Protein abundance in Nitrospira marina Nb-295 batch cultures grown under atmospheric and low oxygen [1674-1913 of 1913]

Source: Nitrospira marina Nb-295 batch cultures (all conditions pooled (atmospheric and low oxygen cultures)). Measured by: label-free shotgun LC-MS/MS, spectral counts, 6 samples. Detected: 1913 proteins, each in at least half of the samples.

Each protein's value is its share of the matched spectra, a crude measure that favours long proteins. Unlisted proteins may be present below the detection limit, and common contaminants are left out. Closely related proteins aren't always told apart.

2597410504 (LX98DRAFT_4025 Parvulin-like peptidyl-prolyl isomerase): 62 ppm; 2597410318 (LX98DRAFT_3839 hypothetical protein): 62 ppm; 2597410559 (LX98DRAFT_4080 Tetratricopeptide repeat/von Willebrand factor type A domain): 62 ppm; 2597407902 (LX98DRAFT_1423 hypothetical protein): 62 ppm; 2597409115 (LX98DRAFT_2636 condensin subunit ScpA): 61 ppm; 2597408719 (LX98DRAFT_2240 Glycosyltransferases involved in cell wall biogenesis): 61 ppm; 2597410282 (LX98DRAFT_3803 proton-translocating NADH-quinone oxidoreductase, chain N): 61 ppm; 2597407748 (LX98DRAFT_1269 Pyruvate/2-oxoglutarate dehydrogenase complex, dihydrolipoamide dehydrogenase (E3) component, and related enzymes): 61 ppm; 2597409589 (LX98DRAFT_3110 Uncharacterized conserved protein): 61 ppm; 2597406844 (LX98DRAFT_0365 Ion transport protein): 61 ppm; 2597407639 (LX98DRAFT_1160 hypothetical protein): 60 ppm; 2597406804 (LX98DRAFT_0325 hypothetical protein): 60 ppm; 2597408659 (LX98DRAFT_2180 periplasmic serine protease, Do/DeqQ family): 60 ppm; 2597407591 (LX98DRAFT_1112 Cytochrome C oxidase, cbb3-type, subunit III): 60 ppm; 2597408841 (LX98DRAFT_2362 folylpolyglutamate synthase/dihydrofolate synthase): 60 ppm; 2597409972 (LX98DRAFT_3493 Uncharacterized conserved protein): 60 ppm; 2597408715 (LX98DRAFT_2236 Glycosyltransferase): 58 ppm; 2597408706 (LX98DRAFT_2227 Cupin domain): 58 ppm; 2597410226 (LX98DRAFT_3747 Uncharacterized protein conserved in bacteria): 58 ppm; 2597410520 (LX98DRAFT_4041 SsrA-binding protein): 58 ppm; 2597410539 (LX98DRAFT_4060 tRNA (5-methylaminomethyl-2-thiouridylate)-methyltransferase): 58 ppm; 2597409982 (LX98DRAFT_3503 Acyltransferase): 57 ppm; 2597408581 (LX98DRAFT_2102 pantothenate kinase (EC 2.7.1.33)): 57 ppm; 2597409103 (LX98DRAFT_2624 Succinylglutamate desuccinylase / Aspartoacylase family): 57 ppm; 2597406706 (LX98DRAFT_0227 Response regulator containing CheY-like receiver, AAA-type ATPase, and DNA-binding domains): 56 ppm; 2597406583 (LX98DRAFT_0104 Glycosyltransferases involved in cell wall biogenesis): 56 ppm; 2597409750 (LX98DRAFT_3271 Dihydropteroate synthase (EC 2.5.1.15)): 56 ppm; 2597408218 (LX98DRAFT_1739 Cytosine/adenosine deaminases): 56 ppm; 2597409811 (LX98DRAFT_3332 ABC-type antimicrobial peptide transport system, ATPase component): 56 ppm.
2597410323 (LX98DRAFT_3844 Response regulator receiver domain): 56 ppm; 2597409762 (LX98DRAFT_3283 16S rRNA (cytidine(1402)-2'-O)-methyltransferase): 56 ppm; 2597410168 (LX98DRAFT_3689 His Kinase A (phospho-acceptor) domain/GAF domain/Histidine kinase-, DNA gyrase B-, and HSP90-like ATPase): 56 ppm; 2597407359 (LX98DRAFT_0880 Protein of unknown function (DUF1207)): 56 ppm; 2597410167 (LX98DRAFT_3688 Long-chain fatty acid transport protein): 56 ppm; 2597407365 (LX98DRAFT_0886 PAS domain S-box): 55 ppm; 2597409336 (LX98DRAFT_2857 hypothetical protein): 55 ppm; 2597409430 (LX98DRAFT_2951 Pyruvate:ferredoxin oxidoreductase and related 2-oxoacid:ferredoxin oxidoreductases, alpha subunit): 55 ppm; 2597408353 (LX98DRAFT_1874 3-deoxy-D-manno-octulosonate cytidylyltransferase): 55 ppm; 2597407035 (LX98DRAFT_0556 16S rRNA processing protein RimM): 55 ppm; 2597409007 (LX98DRAFT_2528 hypothetical protein): 55 ppm; 2597406937 (LX98DRAFT_0458 Glycosyltransferases involved in cell wall biogenesis): 55 ppm; 2597410560 (LX98DRAFT_4081 Oxygen tolerance): 55 ppm; 2597406571 (LX98DRAFT_0092 Lipid A 3-O-deacylase (PagL)): 54 ppm; 2597409212 (LX98DRAFT_2733 hypothetical protein): 54 ppm; 2597407565 (LX98DRAFT_1086 Putative zinc- or iron-chelating domain): 54 ppm; 2597409156 (LX98DRAFT_2677 PAS domain S-box): 52 ppm; 2597410516 (LX98DRAFT_4037 hypothetical protein): 52 ppm; 2597406580 (LX98DRAFT_0101 Methyltransferase domain): 52 ppm; 2597406940 (LX98DRAFT_0461 AhpC/TSA family): 51 ppm; 2597406949 (LX98DRAFT_0470 signal recognition particle-docking protein FtsY): 51 ppm; 2597407324 (LX98DRAFT_0845 hypothetical protein): 51 ppm; 2597409682 (LX98DRAFT_3203 Predicted N6-adenine-specific DNA methylase): 51 ppm; 2597407016 (LX98DRAFT_0537 Peptidase family M23): 51 ppm; 2597407749 (LX98DRAFT_1270 Signal transduction histidine kinase, nitrogen specific): 51 ppm; 2597409693 (LX98DRAFT_3214 SAM dependent carboxyl methyltransferase): 50 ppm; 2597406508 (LX98DRAFT_0029 Tetratricopeptide repeat): 50 ppm; 2597406976 (LX98DRAFT_0497 hypothetical protein): 50 ppm; 2597407744 (LX98DRAFT_1265 Peroxiredoxin): 50 ppm.
2597406568 (LX98DRAFT_0089 bacteriocin maturation radical SAM protein 1): 50 ppm; 2597408407 (LX98DRAFT_1928 Ferredoxin subunits of nitrite reductase and ring-hydroxylating dioxygenases): 50 ppm; 2597407577 (LX98DRAFT_1098 Small-conductance mechanosensitive channel): 50 ppm; 2597408056 (LX98DRAFT_1577 tRNA threonylcarbamoyl adenosine modification protein YeaZ): 49 ppm; 2597409784 (LX98DRAFT_3305 Multimeric flavodoxin WrbA): 49 ppm; 2597407115 (LX98DRAFT_0636 Sterol desaturase): 49 ppm; 2597407865 (LX98DRAFT_1386 Glyoxalase-like domain): 49 ppm; 2597407864 (LX98DRAFT_1385 NADH dehydrogenase, FAD-containing subunit): 49 ppm; 2597409014 (LX98DRAFT_2535 Response regulator receiver domain): 49 ppm; 2597409431 (LX98DRAFT_2952 2-oxoacid:acceptor oxidoreductase, gamma subunit, pyruvate/2-ketoisovalerate family): 48 ppm; 2597409409 (LX98DRAFT_2930 4Fe-4S dicluster domain): 48 ppm; 2597408058 (LX98DRAFT_1579 hypothetical protein): 47 ppm; 2597407547 (LX98DRAFT_1068 riboflavin biosynthesis protein RibD): 46 ppm; 2597409423 (LX98DRAFT_2944 Hydrogenase maturation protein HypD): 46 ppm; 2597407540 (LX98DRAFT_1061 dihydroneopterin aldolase): 46 ppm; 2597406852 (LX98DRAFT_0373 Membrane glycosyltransferase): 46 ppm; 2597407112 (LX98DRAFT_0633 Nucleoside-diphosphate-sugar epimerases): 46 ppm; 2597409658 (LX98DRAFT_3179 PAS domain S-box/diguanylate cyclase (GGDEF) domain): 46 ppm; 2597408711 (LX98DRAFT_2232 hypothetical protein): 45 ppm; 2597407524 (LX98DRAFT_1045 Predicted CDP-diglyceride synthetase/phosphatidate cytidylyltransferase): 45 ppm; 2597409630 (LX98DRAFT_3151 Predicted amidohydrolase): 45 ppm; 2597406660 (LX98DRAFT_0181 ATP-dependent DNA helicase RecQ (EC 3.6.1.-)): 45 ppm; 2597407806 (LX98DRAFT_1327 Uncharacterized conserved protein): 45 ppm; 2597407099 (LX98DRAFT_0620 2OG-Fe(II) oxygenase superfamily): 45 ppm; 2597409406 (LX98DRAFT_2927 hypothetical protein): 45 ppm; 2597410522 (LX98DRAFT_4043 hypothetical protein): 45 ppm; 2597407100 (LX98DRAFT_0621 phosphoglycerate mutase, BPG-dependent, family 1): 45 ppm; 2597409240 (LX98DRAFT_2761 Hemerythrin HHE cation binding domain): 45 ppm; 2597410125 (LX98DRAFT_3646 Surface antigen): 44 ppm.
2597409497 (LX98DRAFT_3018 thymidylate kinase (EC 2.7.4.9)): 44 ppm; 2597406579 (LX98DRAFT_0100 Glutamine amidotransferase domain): 44 ppm; 2597409044 (LX98DRAFT_2565 hopene-associated glycosyltransferase HpnB): 44 ppm; 2597408589 (LX98DRAFT_2110 conserved hypothetical protein, YceG family): 44 ppm; 2597409743 (LX98DRAFT_3264 DnaJ domain): 44 ppm; 2597407382 (LX98DRAFT_0903 efflux transporter, outer membrane factor (OMF) lipoprotein, NodT family): 44 ppm; 2597407401 (LX98DRAFT_0922 TPR repeat): 44 ppm; 2597408933 (LX98DRAFT_2454 Predicted periplasmic or secreted lipoprotein): 44 ppm; 2597410626 (LX98DRAFT_4147 Transcriptional regulator containing GAF, AAA-type ATPase, and DNA binding domains): 44 ppm; 2597408843 (LX98DRAFT_2364 molybdenum cofactor biosynthesis protein A, bacterial): 43 ppm; 2597407532 (LX98DRAFT_1053 hypothetical protein): 43 ppm; 2597410403 (LX98DRAFT_3924 Kef-type potassium/proton antiporter, CPA2 family (TC 2.A.37.1)): 43 ppm; 2597408106 (LX98DRAFT_1627 type VI secretion protein, VC_A0110 family): 42 ppm; 2597407265 (LX98DRAFT_0786 Cbb3-type cytochrome oxidase, subunit 1): 41 ppm; 2597406567 (LX98DRAFT_0088 Transglycosylase SLT domain/LysM domain): 41 ppm; 2597409455 (LX98DRAFT_2976 hypothetical protein): 40 ppm; 2597406818 (LX98DRAFT_0339 pantoate--beta-alanine ligase): 40 ppm; 2597409813 (LX98DRAFT_3334 putative regulatory protein, FmdB family): 40 ppm; 2597407268 (LX98DRAFT_0789 Deoxyribodipyrimidine photolyase): 40 ppm; 2597407225 (LX98DRAFT_0746 Glycosyltransferase): 40 ppm; 2597408263 (LX98DRAFT_1784 Uncharacterized conserved protein): 40 ppm; 2597407148 (LX98DRAFT_0669 hypothetical protein): 40 ppm; 2597407075 (LX98DRAFT_0596 outer membrane assembly lipoprotein YfiO): 40 ppm; 2597409136 (LX98DRAFT_2657 hypothetical protein): 40 ppm; 2597407247 (LX98DRAFT_0768 Biotin-lipoyl like/HlyD family secretion protein): 40 ppm; 2597407098 (LX98DRAFT_0619 hypothetical protein): 39 ppm; 2597409747 (LX98DRAFT_3268 Uncharacterized low-complexity proteins): 39 ppm; 2597408909 (LX98DRAFT_2430 Peptidase propeptide and YPEB domain): 39 ppm; 2597406526 (LX98DRAFT_0047 Uncharacterized conserved protein): 39 ppm.
2597406616 (LX98DRAFT_0137 DNA translocase FtsK): 39 ppm; 2597410327 (LX98DRAFT_3848 Uncharacterized protein, similar to the N-terminal domain of Lon protease): 39 ppm; 2597407217 (LX98DRAFT_0738 hypothetical protein): 39 ppm; 2597409771 (LX98DRAFT_3292 peptide chain release factor 2): 39 ppm; 2597410573 (LX98DRAFT_4094 hypothetical protein): 38 ppm; 2597408618 (LX98DRAFT_2139 His Kinase A (phospho-acceptor) domain/HAMP domain/Histidine kinase-, DNA gyrase B-, and HSP90-like ATPase): 38 ppm; 2597408107 (LX98DRAFT_1628 type VI secretion protein, VC_A0111 family): 38 ppm; 2597406884 (LX98DRAFT_0405 Response regulator receiver domain): 38 ppm; 2597409486 (LX98DRAFT_3007 NADH(P)-binding): 38 ppm; 2597407149 (LX98DRAFT_0670 hypothetical protein): 38 ppm; 2597408660 (LX98DRAFT_2181 hypothetical protein): 38 ppm; 2597410244 (LX98DRAFT_3765 CBS domain): 38 ppm; 2597409034 (LX98DRAFT_2555 Predicted membrane protein): 38 ppm; 2597407921 (LX98DRAFT_1442 hypothetical protein): 38 ppm; 2597406611 (LX98DRAFT_0132 Holliday junction DNA helicase subunit RuvA): 38 ppm; 2597408226 (LX98DRAFT_1747 3'-phosphoadenosine 5'-phosphosulfate sulfotransferase (PAPS reductase)/FAD synthetase and related enzymes): 38 ppm; 2597410703 (LX98DRAFT_4224 hypothetical protein): 38 ppm; 2597407666 (LX98DRAFT_1187 hypothetical protein): 38 ppm; 2597408699 (LX98DRAFT_2220 Outer membrane protein and related peptidoglycan-associated (lipo)proteins): 38 ppm; 2597410281 (LX98DRAFT_3802 Double zinc ribbon): 38 ppm; 2597410419 (LX98DRAFT_3940 hypothetical protein): 38 ppm; 2597407791 (LX98DRAFT_1312 UDP-3-O-[3-hydroxymyristoyl] glucosamine N-acyltransferase (EC 2.3.1.191)): 36 ppm; 2597407597 (LX98DRAFT_1118 Dioxygenase): 35 ppm; 2597409107 (LX98DRAFT_2628 Uncharacterized protein conserved in bacteria): 35 ppm; 2597407533 (LX98DRAFT_1054 uracil-DNA glycosylase, family 4): 34 ppm; 2597409416 (LX98DRAFT_2937 2-polyprenylphenol hydroxylase and related flavodoxin oxidoreductases): 34 ppm; 2597410050 (LX98DRAFT_3571 hypothetical protein): 34 ppm; 2597409923 (LX98DRAFT_3444 Uncharacterized protein conserved in bacteria): 34 ppm; 2597410387 (LX98DRAFT_3908 hypothetical protein): 34 ppm.
2597407117 (LX98DRAFT_0638 MobA-like NTP transferase domain): 34 ppm; 2597407065 (LX98DRAFT_0586 Cytochrome c-type biogenesis protein CcmE): 33 ppm; 2597408217 (LX98DRAFT_1738 Predicted periplasmic or secreted lipoprotein): 33 ppm; 2597408447 (LX98DRAFT_1968 hypothetical protein): 33 ppm; 2597408125 (LX98DRAFT_1646 Response regulator containing CheY-like receiver, AAA-type ATPase, and DNA-binding domains): 33 ppm; 2597410213 (LX98DRAFT_3734 Sulfate permease and related transporters (MFS superfamily)): 33 ppm; 2597407166 (LX98DRAFT_0687 PAS domain S-box): 33 ppm; 2597410586 (LX98DRAFT_4107 Lysophospholipase L1 and related esterases): 33 ppm; 2597408212 (LX98DRAFT_1733 hypothetical protein): 33 ppm; 2597409766 (LX98DRAFT_3287 ATP-dependent DNA helicase RecG (EC 3.6.1.-)): 33 ppm; 2597408550 (LX98DRAFT_2071 Outer membrane receptor proteins, mostly Fe transport): 33 ppm; 2597406999 (LX98DRAFT_0520 excinuclease ABC, A subunit): 33 ppm; 2597409290 (LX98DRAFT_2811 DNA or RNA helicases of superfamily II): 33 ppm; 2597408115 (LX98DRAFT_1636 hypothetical protein): 32 ppm; 2597406751 (LX98DRAFT_0272 hypothetical protein): 30 ppm; 2597408103 (LX98DRAFT_1624 Repeat domain in Vibrio, Colwellia, Bradyrhizobium and Shewanella/FG-GAP repeat): 29 ppm; 2597406495 (LX98DRAFT_0016 2OG-Fe(II) oxygenase superfamily): 29 ppm; 2597407837 (LX98DRAFT_1358 Starvation-inducible outer membrane lipoprotein): 29 ppm; 2597409071 (LX98DRAFT_2592 Response regulators consisting of a CheY-like receiver domain and a winged-helix DNA-binding domain): 29 ppm; 2597406514 (LX98DRAFT_0035 Lipase (class 3)): 29 ppm; 2597407245 (LX98DRAFT_0766 ABC-type bacteriocin/lantibiotic exporters, contain an N-terminal double-glycine peptidase domain): 29 ppm; 2597409855 (LX98DRAFT_3376 [protein release factor]-glutamine N5-methyltransferase (EC 2.1.1.-)): 28 ppm; 2597407931 (LX98DRAFT_1452 Protein of unknown function (DUF3604)): 28 ppm; 2597406519 (LX98DRAFT_0040 GAF domain): 28 ppm; 2597406964 (LX98DRAFT_0485 Rieske Fe-S protein): 28 ppm; 2597408257 (LX98DRAFT_1778 Uncharacterized protein conserved in bacteria): 28 ppm; 2597408121 (LX98DRAFT_1642 Predicted transmembrane sensor domain): 28 ppm; 2597408990 (LX98DRAFT_2511 hypothetical protein): 28 ppm; 2597409687 (LX98DRAFT_3208 Cytosine/adenosine deaminases): 28 ppm.
2597407555 (LX98DRAFT_1076 Peptidase family M48): 28 ppm; 2597407040 (LX98DRAFT_0561 Tfp pilus assembly protein PilF): 28 ppm; 2597407782 (LX98DRAFT_1303 ABC-type spermidine/putrescine transport systems, ATPase components): 28 ppm; 2597408419 (LX98DRAFT_1940 hypothetical protein): 28 ppm; 2597408088 (LX98DRAFT_1609 type VI secretion-associated protein, BMA_A0400 family): 28 ppm; 2597408484 (LX98DRAFT_2005 Uncharacterized Fe-S protein): 28 ppm; 2597410034 (LX98DRAFT_3555 Mechanosensitive ion channel/Conserved TM helix): 28 ppm; 2597410551 (LX98DRAFT_4072 Predicted carbamoyl transferase, NodU family): 28 ppm; 2597410454 (LX98DRAFT_3975 Dehydrogenases with different specificities (related to short-chain alcohol dehydrogenases)): 27 ppm; 2597409860 (LX98DRAFT_3381 Uncharacterized conserved protein): 27 ppm; 2597407091 (LX98DRAFT_0612 TDP-4-keto-6-deoxy-D-glucose transaminase): 27 ppm; 2597407640 (LX98DRAFT_1161 Outer membrane protein beta-barrel domain): 27 ppm; 2597409877 (LX98DRAFT_3398 Excinuclease ABC subunit B): 27 ppm; 2597406945 (LX98DRAFT_0466 hypothetical protein): 27 ppm; 2597408305 (LX98DRAFT_1826 PAS domain S-box): 27 ppm; 2597406774 (LX98DRAFT_0295 TIR domain): 27 ppm; 2597409760 (LX98DRAFT_3281 ABC-type uncharacterized transport system, permease component): 27 ppm; 2597410089 (LX98DRAFT_3610 Uncharacterized protein conserved in bacteria): 27 ppm; 2597406787 (LX98DRAFT_0308 Uncharacterized conserved protein): 27 ppm; 2597410185 (LX98DRAFT_3706 Exodeoxyribonuclease III (EC 3.1.11.2)): 27 ppm; 2597409728 (LX98DRAFT_3249 Predicted dehydrogenases and related proteins): 24 ppm; 2597407811 (LX98DRAFT_1332 oxidoreductase alpha (molybdopterin) subunit): 24 ppm; 2597407796 (LX98DRAFT_1317 hypothetical protein): 23 ppm; 2597408505 (LX98DRAFT_2026 Putative salt-induced outer membrane protein): 23 ppm; 2597410410 (LX98DRAFT_3931 penicillin-binding protein 2): 23 ppm; 2597407393 (LX98DRAFT_0914 Glycosyltransferase): 23 ppm; 2597407344 (LX98DRAFT_0865 PAS domain S-box): 23 ppm; 2597409291 (LX98DRAFT_2812 ribosome biogenesis GTP-binding protein YlqF): 22 ppm; 2597409067 (LX98DRAFT_2588 ABC-type uncharacterized transport system, permease component): 22 ppm.
2597410175 (LX98DRAFT_3696 ribose-5-phosphate isomerase (EC 5.3.1.6)): 22 ppm; 2597407610 (LX98DRAFT_1131 succinate dehydrogenase and fumarate reductase iron-sulfur protein): 22 ppm; 2597406716 (LX98DRAFT_0237 Uncharacterized protein conserved in bacteria): 22 ppm; 2597409123 (LX98DRAFT_2644 Transglutaminase-like enzymes, putative cysteine proteases): 22 ppm; 2597408879 (LX98DRAFT_2400 hypothetical protein): 22 ppm; 2597406704 (LX98DRAFT_0225 Signal transduction histidine kinase): 22 ppm; 2597408387 (LX98DRAFT_1908 rare lipoprotein A): 22 ppm; 2597410254 (LX98DRAFT_3775 hypothetical protein): 22 ppm; 2597407421 (LX98DRAFT_0942 DNA-3-methyladenine glycosylase I (EC 3.2.2.20)): 22 ppm; 2597409814 (LX98DRAFT_3335 Uncharacterized protein conserved in bacteria): 22 ppm; 2597409299 (LX98DRAFT_2820 Yip1 domain): 22 ppm; 2597408057: 22 ppm; 2597406970 (LX98DRAFT_0491 Metal-dependent hydrolase): 21 ppm; 2597408317 (LX98DRAFT_1838 hypothetical protein): 21 ppm; 2597410599 (LX98DRAFT_4120 Delta-9 acyl-phospholipid desaturase (EC 1.14.19.-)): 18 ppm; 2597408181 (LX98DRAFT_1702 Uncharacterized protein conserved in bacteria): 18 ppm; 2597407874 (LX98DRAFT_1395 Fatty acid cis/trans isomerase (CTI)): 18 ppm; 2597409105 (LX98DRAFT_2626 tryptophanase (EC 4.1.99.1)): 18 ppm; 2597406823 (LX98DRAFT_0344 glycerate 2-kinase (EC 2.7.1.165)): 17 ppm; 2597409050 (LX98DRAFT_2571 RND family efflux transporter, MFP subunit): 17 ppm; 2597410574 (LX98DRAFT_4095 asparagine synthase (glutamine-hydrolyzing)): 17 ppm; 2597407416 (LX98DRAFT_0937 CBS domain): 17 ppm; 2597409578 (LX98DRAFT_3099 NADH dehydrogenase subunit L (EC 1.6.5.3)): 17 ppm; 2597407746 (LX98DRAFT_1267 Pyruvate/2-oxoglutarate dehydrogenase complex, dihydrolipoamide dehydrogenase (E3) component, and related enzymes): 16 ppm; 2597407816 (LX98DRAFT_1337 ATP dependent helicase, Lhr family): 16 ppm; 2597409380 (LX98DRAFT_2901 Lipid A 3-O-deacylase (PagL)): 16 ppm; 2597407550 (LX98DRAFT_1071 Alpha/beta hydrolase family): 16 ppm; 2597409358 (LX98DRAFT_2879 Cytochrome C oxidase, cbb3-type, subunit III): 16 ppm; 2597410393 (LX98DRAFT_3914 methionine-S-sulfoxide reductase): 16 ppm.
2597408390 (LX98DRAFT_1911 hypothetical protein): 16 ppm; 2597410334 (LX98DRAFT_3855 Metal-dependent hydrolases of the beta-lactamase superfamily III): 11 ppm; 2597410048 (LX98DRAFT_3569 Response regulators consisting of a CheY-like receiver domain and a winged-helix DNA-binding domain): 11 ppm; 2597407509 (LX98DRAFT_1030 Bacterial Ig-like domain (group 3)): 11 ppm; 2597407355 (LX98DRAFT_0876 Starvation-inducible outer membrane lipoprotein): 11 ppm; 2597407586 (LX98DRAFT_1107 Short-chain dehydrogenases of various substrate specificities): 11 ppm; 2597407525 (LX98DRAFT_1046 Undecaprenyl pyrophosphate synthetase (EC 2.5.1.31)): 11 ppm; 2597408809 (LX98DRAFT_2330 Serine phosphatase RsbU, regulator of sigma subunit): 11 ppm.